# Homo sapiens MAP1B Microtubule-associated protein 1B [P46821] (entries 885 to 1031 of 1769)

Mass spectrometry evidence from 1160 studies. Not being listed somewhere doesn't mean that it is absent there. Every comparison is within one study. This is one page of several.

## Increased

long-term estrogen deprivation vs parental regular medium — human MCF7 breast cancer cells — 5.3× (n=3)
IFNγ (250 U/ml, 48 h) vs untreated — human MD55A3 melanoma cells — 2.2× (n=2)
palbociclib (7 days) vs DMSO, in serum-containing medium — human MDA-MB-231 breast cancer cells — 1.9× (n=2)
palbociclib (7 days) vs DMSO, serum-free medium for the last 24 h — human MDA-MB-231 breast cancer cells — 1.7× (n=3)
palbociclib (7 days) vs DMSO — serum-free culture medium of human MDA-MB-231 breast cancer cells — 1.9× (n=3)
TR-57 (150 nM, 48 h) vs DMSO vehicle — human MDA-MB-231 triple-negative breast cancer cells — 1.7× (n=11)
MDA-MB-231 triple-negative breast cancer cells vs non-tumorigenic MCF-10A cells — human MDA-MB-231 breast cancer cells vs human MCF-10A breast epithelial cells — 110× (n=9)
radioresistant vs parental (radiosensitive) — human MDA-MB-231 triple-negative breast cancer cells — 2× (n=3)
PMA (96 h) vs untreated — human MO3.13 oligodendroglial cell line — 3.1× (n=3)
PMA vs untreated — human MO3.13 oligodendroglial cell line — 1.9× (n=3)
differentiation time point 10 vs time point 1 — human iPSC-derived patterned motor neurons — 6.9× (n=2)
DNMT3L knockout vs wild type — chromatin-enriched fraction of human H9 naive pluripotent stem cells — 1.5× (n=3)
neural progenitor cells vs pluripotent stem cells — neural progenitor cells differentiated from human induced pluripotent stem cells vs human induced pluripotent stem cells — 5.6× (n=6)
3D neurosphere culture vs 2D monolayer culture — iPSC-derived neural stem cells from human donors — 1.8× (n=5)
day 21 neural stem cells vs day 0 iPSCs — 3D neural stem cell spheroids derived from human SBAD2 iPSCs by neural induction vs human SBAD2 induced pluripotent stem cells — 4.7× (n=5)
doxycycline-induced CDS2 knockout vs DMSO vehicle — human OMM2.5 uveal melanoma cells expressing Cas9 with a doxycycline-inducible CDS2 sgRNA — 2.2× (n=3)
PC3 prostate cancer cells vs benign RWPE-1 cells, both in MEM — human PC3 prostate cancer cells vs human RWPE-1 benign prostate epithelial cells — 5.2× (n=3)
doxycycline-induced EWSR1-FLI1 knockdown vs untreated — human POE Ewing sarcoma cells with doxycycline-inducible EWSR1-FLI1 shRNA — 1.7× (n=3)
day 3 vs day 0 of neuronal induction, 2D culture — human ReNcell neural stem cells differentiated into neurons — 2.4× (n=2)
day 8 vs day 0 of neuronal induction, 2D culture — human ReNcell neural stem cells differentiated into neurons — 3.2× (n=2)
day 18 vs day 0 of neuronal induction, 2D culture — human ReNcell neural stem cells differentiated into neurons — 3.6× (n=2)
day 3 vs day 0 of neuronal induction, 3D culture — human ReNcell neural stem cells differentiated into neurons — 1.4× (n=2)
12 h after enzymatic dissociation vs undissociated monolayer — human induced pluripotent stem cell-derived retinal pigment epithelium monolayers — 1.4× (n=3)
48 h after enzymatic dissociation vs undissociated monolayer — human induced pluripotent stem cell-derived retinal pigment epithelium monolayers — 2× (n=3)
HFrEF with right ventricular dysfunction vs non-failing donor hearts — right ventricular myocardium of human hearts — 1.7× (n=10)
enlarged cells vs contact-inhibited cells, both in palbociclib for 6 days — human RPE1 cells arrested in G1 with palbociclib — 1.4× (n=3)
10 µM TBBPA vs DMSO (8 days) — in vitro differentiated human SGBS adipocytes — 1.7× (n=4)
retinoic acid (7 days) vs vehicle — human SH-SY5Y neuroblastoma cells — 1.7× (n=3)
differentiated vs undifferentiated, wild type — human SH-SY5Y neuroblastoma cells — 3.2× (n=3)
FT671 vs DMSO, undifferentiated — human SH-SY5Y neuroblastoma cells — 1.9× (n=3)
retinoic acid then retinoic acid plus TPA in 10% FBS for 6 days vs undifferentiated — human SH-SY5Y neuroblastoma cells — 1.9× (n=3)
CDS2 knockout vs control sgRNA — human SK-MEL-2 melanoma cells — 2× (n=4)
leiomyosarcoma vs undifferentiated pleomorphic sarcoma — formalin-fixed paraffin-embedded soft tissue sarcoma tumours from patients — 1.9× (n=10)
4 days vs 0 min of differentiation — human pluripotent stem cells differentiating into cerebral organoids — 1.6× (n=4)
8 days vs 0 min of differentiation — human pluripotent stem cells differentiating into cerebral organoids — 2.5× (n=4)
acidic pH 6.4 vs pH 7.4, both in hypoxia — human SW1222 colorectal cancer cells — 1.5× (n=3)
Pladienolide B (1.5 nM, 48 h) vs untreated — human SW620 colorectal adenocarcinoma cells — 1.4× (n=3)
CPSF6 knockdown vs non-silencing control, both at 32 °C — human U-2 OS osteosarcoma cells — 1.5× (n=4)
TBXT-inhibiting DARPin D4 vs control DARPin E3_5, both with IGFBP3 knockout — human UM-Chor1 chordoma cells expressing Cas9 — 1.5× (n=3)
1 nM R1881 for 14 h vs DMSO — human VCaP prostate cancer cells after 2 days in hormone-deprived medium — 3.3× (n=3)
1 nM R1881 for 28 h vs DMSO — human VCaP prostate cancer cells after 2 days in hormone-deprived medium — 2.6× (n=3)

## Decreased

long-term zinc treatment vs untreated — human 22Rv1 prostate cancer cells — 3.2× (n=3)
PTGES3 CRISPRi knockdown vs control sgRNA — human 22Rv1 prostate cancer cells expressing CRISPRi — 1.7× (n=3)
TYW2 knockout vs wild type — human A375 melanoma cells — 1.6× (n=6)
BRAF-inhibitor-resistant A375R vs parental A375, both DMSO-treated — BRAF-inhibitor-resistant human A375R melanoma cells selected with PLX4032 vs human A375 melanoma cells — 2× (n=4)
actinomycin D + nutlin-3a vs untreated — human A549 lung carcinoma cells (lysate) — 2.5× (n=3)
paraquat (100 µM, 24 h) vs untreated — primary human brain microvascular endothelial cells — 1.7× (n=3)
triple-negative breast tumor vs matched adjacent non-tumor tissue — surgically resected breast tissue from patients with triple-negative breast cancer — 1.7× (n=9)
DZNep vs vehicle, mock-infected — primary normal human bronchial epithelial cells (NHBE) grown in culture — 1.7× (n=6)
DZNep vs vehicle, SARS-CoV-2 infected — primary normal human bronchial epithelial cells (NHBE) grown in culture — 1.6× (n=6)
colorectal cancer tumor vs adjacent normal tissue — colon tissue from colorectal cancer patients — 2.7× (n=45)
FBL knockdown vs scrambled control, 96 h — cultured human cells — 1.7× (n=3)
rosiglitazone vs solvent control — adipocytes differentiated in culture from stromal vascular fraction cells of human subcutaneous adipose tissue — 1.7× (n=7)
STIL vs FOXJ1-negative epithelium — laser-microdissected epithelial cells from human fallopian tube lesions and high-grade serous carcinoma — 2.7× (n=8)
invasive carcinoma vs FOXJ1-negative epithelium — laser-microdissected epithelial cells from human fallopian tube lesions and high-grade serous carcinoma — 3.1× (n=6)
hydrocortisone (2.75 µM, 48 h) vs vehicle — human H1944 lung adenocarcinoma cells grown after hormone deprivation — 1.6× (n=3)
BRG1 knockout after 8 months vs early time point — human HCT116 colorectal cancer cells — 1.3× (n=2)
TSPAN2 overexpression vs CD63 overexpression — extracellular vesicles from human HEK-293T cells — 5.3× (n=3)
MG132 vs DMSO in cysteine-free medium — human HEK293T cells — 2× (n=4)
day 12 of hepatogenic differentiation vs day 0 undifferentiated — human induced pluripotent stem cells undergoing hepatogenic differentiation — 2.3× (n=4)
day 20 of HC3X differentiation vs day 0 undifferentiated — human induced pluripotent stem cells undergoing hepatogenic differentiation — 4.9× (n=4)
HCMV infection (48 h) vs mock, in wild-type cells — human HFF-1 foreskin fibroblasts — 1.8× (n=4)
HCMV infection (72 h) vs mock, in wild-type cells — human HFF-1 foreskin fibroblasts — 2.2× (n=4)
HCMV infection (48 h) vs mock, in ZAP knockout cells — human HFF-1 foreskin fibroblasts — 1.6× (n=4)
HCMV infection (72 h) vs mock, in ZAP knockout cells — human HFF-1 foreskin fibroblasts — 1.8× (n=4)
narciclasine (24 h) vs DMSO — human HMC3 microglial cells — 1.8× (n=3)
LYN knockout vs wild type — secreted proteins in serum-free conditioned medium of human HS-5 bone marrow stromal cells — quantified only in LYN WT (n=3)
day 1 vs day 0 of neuronal differentiation — H9 human embryonic stem cells differentiating into induced neurons by NGN2 induction — 1.7× (n=2)
iPSC 201B7 vs parental dermal fibroblasts — human induced pluripotent stem cells 201B7 vs human dermal fibroblasts HDF1388 in culture — 3.8× (n=3)
aneurysm tissue without thrombus vs control aorta — infrarenal abdominal aorta tissue from human adults — 5.5× (n=5)
pro-fibrotic conditions (no bFGF, higher seeding density) vs control (bFGF) — decellularized extracellular matrix deposited by iPSC-derived cardiac fibroblasts — 2.5× (n=3)
day 17 of differentiation vs day 0 — human induced pluripotent stem cells differentiated into keratinocytes in culture — 1.5× (n=5)
1000 nM PTN vs untreated — human iPSC-derived microglia-like cells — 1.7× (n=4)
H1N1 (MOI 5, 5 days) vs mock infection — human iPSC-derived (KOLF2.1J) neurons differentiated for 21 days — 1.5× (n=3)
HSV-1 (MOI 0.1, 5 days) vs mock infection — human iPSC-derived (KOLF2.1J) neurons differentiated for 21 days — 2.2× (n=3)
HSV-1 (MOI 1, 5 days) vs mock infection — human iPSC-derived (KOLF2.1J) neurons differentiated for 21 days — 2.7× (n=3)
day 9 of differentiation vs day 0 iPSCs — human Ff-I01 iPSCs differentiated into hepatocyte-like cells in 2D culture — 1.5× (n=3)
day 11 of differentiation vs day 0 iPSCs — human Ff-I01 iPSCs differentiated into hepatocyte-like cells in 2D culture — 2.2× (n=3)
day 13 of differentiation vs day 0 iPSCs — human Ff-I01 iPSCs differentiated into hepatocyte-like cells in 2D culture — 4.6× (n=3)
day 17 of differentiation vs day 0 iPSCs — human Ff-I01 iPSCs differentiated into hepatocyte-like cells in 2D culture — 8.3× (n=2)
day 21 of differentiation vs day 0 iPSCs — human Ff-I01 iPSCs differentiated into hepatocyte-like cells in 2D culture — 5.2× (n=3)
pitavastatin plus GGPP vs pitavastatin alone, in BRAF-inhibitor resistant cells — human K029A melanoma cells — 1.4× (n=3)
imatinib-resistant ImR vs parental K562, both drug-free — human K562 chronic myeloid leukemia cells and their imatinib-resistant derivative ImR — 2.2× (n=4)
differentiation day 1 (24 h) vs proliferating myoblasts (day -1) — immortalized human KM155C25 skeletal muscle satellite cells — 1.6× (n=3)
differentiation day 2 (48 h) vs proliferating myoblasts (day -1) — immortalized human KM155C25 skeletal muscle satellite cells — 1.8× (n=3)
differentiation day 3 (72 h) vs proliferating myoblasts (day -1) — immortalized human KM155C25 skeletal muscle satellite cells — 1.8× (n=3)
differentiation day 4 (96 h) vs proliferating myoblasts (day -1) — immortalized human KM155C25 skeletal muscle satellite cells — 1.6× (n=3)
hepatocellular carcinoma vs intrahepatic cholangiocarcinoma on normal liver — fresh-frozen tumour tissue from patients with liver or bile duct cancers — 4.2× (n=6)
bicalutamide-resistant vs parental — human LNCaP prostate cancer cells grown in 2D culture — 6.2× (n=3)
bicalutamide-resistant vs parental — human LNCaP prostate cancer cells grown as 3D organoids in matrix — 8.5× (n=4)
large cell carcinoma vs adenocarcinoma — early-stage non-small cell lung cancer tumours — 1.4× (n=22)
STARD7 shRNA knockdown vs control shRNA — human MCF7 breast cancer cells — 1.8× (n=3)
doxycycline-induced CTTN knockdown vs uninduced — Mel-167 circulating melanoma tumor cell line with doxycycline-inducible CTTN shRNA — 1.7× (n=3)
doxycycline-induced EWSR1-FLI1 knockdown vs untreated — human MHH-ES-1 Ewing sarcoma cells with doxycycline-inducible EWSR1-FLI1 shRNA — 1.9× (n=3)
differentiation medium vs proliferation medium — immortalized human skeletal muscle cells (7304.1 line) in differentiation medium vs immortalized human skeletal muscle cells (7304.1 line) in proliferation medium — 2.3× (n=3)
day 59 duct-like organoids vs day 13 pancreatic progenitors — pancreatic cells differentiated in vitro from human embryonic stem cell line HUES8 — 2.4× (n=3)
long-term zinc treatment vs untreated — human PC-3 prostate cancer cells — 1.8× (n=3)
miR-143 mimic vs scrambled control miRNA — primary human retinal endothelial cells — 1.6× (n=4)
KSFM vs MEM culture medium in RWPE-1 cells — human RWPE-1 benign prostate epithelial cells — 1.7× (n=3)
rosiglitazone vs DMSO (8 days) — in vitro differentiated human SGBS adipocytes — 1.7× (n=3)
10 µM TBBPS vs DMSO (8 days) — in vitro differentiated human SGBS adipocytes — 1.6× (n=4)
differentiation for 10 days vs undifferentiated, wild type — human SH-SY5Y neuroblastoma cells — 1.6× (n=3)
doxycycline-induced EWSR1-FLI1 knockdown vs untreated — human SK-ES-1 Ewing sarcoma cells with doxycycline-inducible EWSR1-FLI1 shRNA — 2× (n=3)
2 days after wounding vs 1 day after wounding — full-thickness skin biopsies from leg wounds of healthy older adults — 1.4× (n=14)
7 days after wounding vs 1 day after wounding — full-thickness skin biopsies from leg wounds of healthy older adults — 1.6× (n=14)
KSR1 knockout vs parental — human SK-MEL-239 BRAF V600E melanoma cells — 4.9× (n=3)
PMA-differentiated M0 macrophages vs undifferentiated THP-1 monocytes — PMA-differentiated human THP-1 macrophages vs human THP-1 cells — 2× (n=3)
H2O2 (20 min) vs untreated — chromatin fraction of human U2OS cells — 1.6× (n=4)
H2O2 (60 min) vs untreated — chromatin fraction of human U2OS cells — 1.9× (n=4)
TA shRNA knockdown vs wild type (10 days) — human WaGa Merkel cell carcinoma cells — 1.5× (n=3)

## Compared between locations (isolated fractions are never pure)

embryonal carcinoma cells vs foreskin fibroblasts — Homo sapiens — 5.5× lower (n=3)
anion exchange early peak vs protein extract — guanidine-HCl extracts of thoracic aortic aneurysm tissue from patients — 3.6× higher (n=3)
anion exchange late peak vs early peak — guanidine-HCl extracts of thoracic aortic aneurysm tissue from patients — 2.6× lower (n=3)
density fraction 4 (endo-lysosomal-enriched EVs) vs fraction 1 (plasma membrane-enriched EVs) — extracellular vesicles isolated by density gradient from postmortem brain tissue of individuals with Alzheimer's disease — 1.6× lower (n=8)
density fraction 7 (mitochondria-enriched EVs) vs fraction 4 (endo-lysosomal-enriched EVs) — extracellular vesicles isolated by density gradient from postmortem brain tissue of individuals with Alzheimer's disease — 1.6× lower (n=8)
density fraction 8 vs fraction 1 — extracellular vesicles isolated by density gradient from postmortem brain tissue of individuals with Alzheimer's disease — 2.7× lower (n=5)
CAF secretome vs colorectal cancer cell secretome — Homo sapiens culture medium — 2.3× higher (n=9)
cancer-associated fibroblasts vs cancer cell lines — Homo sapiens — 15× higher (n=3)
P1 subpopulation vs unfractionated bulk sEVs — Homo sapiens cardiac progenitor cells extracellular vesicles — 3.1× lower (n=4)
P1 vs P2 subpopulation — small extracellular vesicles from human cardiac progenitor cell cultures, SEC-separated — 1.8× lower (n=4)
artery vs adjacent parenchyma, non-demented control — Homo sapiens — 1.9× lower (n=4)
isolated cerebral vessels vs bulk cortical tissue — cortical brain tissue of healthy adult humans — 10× lower (n=4)
DCX-YFP positive vs negative cells, time point 2 — FACS-sorted cells from human cerebral organoids carrying a DCX-YFP reporter — 2.3× higher (n=3)
DCX-YFP positive vs negative cells, time point 3 — FACS-sorted cells from human cerebral organoids carrying a DCX-YFP reporter — 2.2× higher (n=3)
nucleus vs cytoplasm in mock-infected cells — Homo sapiens cultured cells — 6.8× lower (n=4)
cultured fibroblasts vs cultured keratinocytes — Homo sapiens — 12× higher (n=5)
embryonic stem cells vs foreskin fibroblasts — Homo sapiens — 3.9× lower (n=3)
FOXJ1-positive vs FOXJ1-negative epithelium — laser-microdissected epithelial cells from human fallopian tube lesions and high-grade serous carcinoma — 3.1× higher (n=25)
fibroblasts vs embryonic stem cells — Homo sapiens — 2.5× higher (n=3)
fibroblastic foci vs IPF alveoli — laser-capture microdissected formalin-fixed lung tissue from humans — 8.4× higher (n=12)
fibroblasts vs iPSCs — Homo sapiens — 2.5× higher (n=3)
foreskin fibroblasts vs H9 embryonic stem cells — Homo sapiens — 1.7× higher (n=3)
foreskin fibroblasts vs HS980 embryonic stem cells — Homo sapiens — 1.9× higher (n=3)
nuclear vs cytoplasmic fraction, mock-infected — Homo sapiens foreskin fibroblasts — 3× lower (n=3)
tumor cell regions vs cancer-associated fibroblast regions — Homo sapiens — quantified only in CAFs (n=3)
yellow vs red HAVOC partition — FFPE IDH-wild-type glioblastoma tissue sections — 1.8× higher (n=3)
nuclear fraction vs cytoplasmic fraction — Homo sapiens HEK293F cells — 7.4× lower (n=4)
microsomes vs cell lysate — human HEK293T cells expressing cleavable epitope-tagged REEP5 — 1.8× lower (n=3)
microsomes vs cell lysate — human HEK293T cells expressing cleavable epitope-tagged SEC61b — 1.5× lower (n=3)
HepG2 cells vs PH5CH hepatocytes — Homo sapiens — 2× lower (n=3)
HT-29 cells vs iPSCs — Homo sapiens — 11× lower (n=3)
HUVECs vs iPSCs — Homo sapiens — 3.6× higher (n=3)
hiPS cells vs HEK293 cells, both carrying inducible KRAB-dCas9 — Homo sapiens — 1.7× higher (n=3)
neurites vs somata, wild-type ZNF804A — Homo sapiens iPSC-derived cortical neurons — 2× higher (n=5)
KURAMOCHI vs OVSAHO cells — Homo sapiens — 6.3× higher (n=6)
KURAMOCHI vs NIHOVCAR3 cells — Homo sapiens — 8.8× higher (n=6)
KURAMOCHI vs CAOV3 cells — Homo sapiens — 2.2× higher (n=6)